# Saccharomyces cerevisiae TYE7 (Transcription factor TYE7)

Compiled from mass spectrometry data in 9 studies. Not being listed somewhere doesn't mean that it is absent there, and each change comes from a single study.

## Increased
- Saccharomyces cerevisiae cells | 42 °C for 60 min vs 25 °C, Hsf1-depleted Msn2/4-deleted cells | quantified only in Mutant pellet 42C (n=3)
- Saccharomyces cerevisiae cells | 37 °C for 60 min vs 25 °C, Hsf1-depleted Msn2/4-deleted cells | quantified only in Mutant pellet 37C (n=3)
- Saccharomyces cerevisiae cells | Hsf1 depletion with Msn2/Msn4 deletion vs wild type, at 37 °C for 60 min | quantified only in Mutant pellet 37C (n=3)

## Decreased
- chromatin fraction of alpha-factor G1-arrested Saccharomyces cerevisiae cells | Zeocin vs untreated, in wild-type cells | 1.3x (n=3)
- Saccharomyces cerevisiae BY4741 cells | 2 h glycerol at 37°C vs glucose, wild type | quantified only in WT glucose (n=4)
- Saccharomyces cerevisiae W303-derived yeast cells | pho81 deletion vs wild type, both under phosphate starvation | 1.7x (n=3)
- clarified lysate of Saccharomyces cerevisiae BY4742 cells from log-phase culture | desiccated and rehydrated soluble fraction vs total lysate | 1.7x (n=3)

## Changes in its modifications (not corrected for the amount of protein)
- S28 phosphorylation (P33122): Saccharomyces cerevisiae cells grown in synthetic dextrose complete medium | rim15 deletion vs wild type, both treated with rapamycin for 1 h | 5.3x lower (n=3)
- T233 phosphorylation (P33122): Saccharomyces cerevisiae wild-type cells grown in synthetic dextrose complete medium | nitrogen starvation vs exponential growth, wild type | 6.6x lower (n=6)
- T233 and/or T237 phosphorylation (P33122): Saccharomyces cerevisiae cells grown in SD medium | PKA inhibitor vs untreated, under heat shock | 4.9x lower (n=3)
- T237 phosphorylation (P33122): Saccharomyces cerevisiae cells grown in synthetic dextrose complete medium | rim15 deletion vs wild type, both treated with rapamycin for 1 h | 7.9x lower (n=3)
- T237 phosphorylation (P33122): W303 Saccharomyces cerevisiae cells synchronized in G1 with alpha factor and released | nocodazole mitotic arrest (90 min) vs early S-phase (30 min) after release from G1 | 1.8x lower (n=3)
- T237 phosphorylation (P33122): Saccharomyces cerevisiae wild-type cells grown in synthetic dextrose complete medium | nitrogen starvation vs exponential growth, wild type | 8.4x lower (n=6)